# Small-molecule content of gastrocnemius muscle from old male mice after sham intratracheal instillation

Gastrocnemius muscle was taken from 20-month-old male C57Bl6J mice that had received intratracheal water as a sham control in a lung-injury model. The tissue was extracted, chemically derivatized and analysed by non-targeted gas chromatography–mass spectrometry, which detects mostly small polar metabolites such as sugars, organic and amino acids, and some fatty acids and sterols.

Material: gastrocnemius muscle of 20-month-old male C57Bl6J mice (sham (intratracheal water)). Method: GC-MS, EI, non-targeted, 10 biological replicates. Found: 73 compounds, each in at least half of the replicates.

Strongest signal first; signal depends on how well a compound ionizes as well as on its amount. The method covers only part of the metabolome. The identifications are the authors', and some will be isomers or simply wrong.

* Phosphoric acid
* Taurine
* Lactic acid
* Urea
* Cholesterol
* Creatinine
* Hexose
* Stearic acid
* Palmitic acid
* IMP
* Glycine
* Glycerol 3-phosphate
* Glucose 6-phosphate
* myo-Inositol
* Glycerol
* Malic acid
* Docosahexaenoic acid
* Alanine
* Fructose 6-phosphate
* Glutamic acid
* Oleic acid
* Pyrophosphate
* AMP
* Threonine
* Myristic acid or Pentadecanol
* Citric acid or Isocitric acid
* Lysine
* Succinic acid
* Serine
* Trisaccharide
* Dehydroascorbic acid
* Glutamine
* Linoleic acid
* Hypotaurine
* Dehydroalanine
* 3-Phosphoglyceric acid
* Disaccharide
* Pyruvic acid
* Adenosine or Inosine
* 2-Hydroxypyridine
* Fumaric acid
* Valine
* Tyrosine
* Heptadecanoic acid or Octadecanol
* Benzoic acid
* Phenylalanine
* 2-Aminoadipic acid
* Hexitol
* Phosphoethanolamine
* Aspartic acid
* Ketohexose
* Aminomalonic acid
* 2-Hydroxyglutaric acid
* Methionine
* 3-Hydroxybutyric acid
* Isoleucine
* beta-Alanine
* Arachidonic acid or Eicosapentaenoic acid
* Hydroxyproline
* Nicotinamide
* Ethanolamine
* Mandelic acid
* Ononitol
* Gamma-hydroxybutyric acid
* Inositol 2-phosphate
* Pentadecanoic acid or Hexadecanol
* Squalene
* Uric acid
* Glutathione
* Tryptophan
* Pentitol
* Phosphoenolpyruvic acid
* Adenine

Taurine, lactic acid and creatinine rank high, as expected for skeletal muscle, which holds large taurine pools and relies on glycolysis and the creatine system. Free phosphoric acid in GC-MS partly arises from the breakdown of phosphorylated metabolites during sample preparation, so its high rank overstates free phosphate.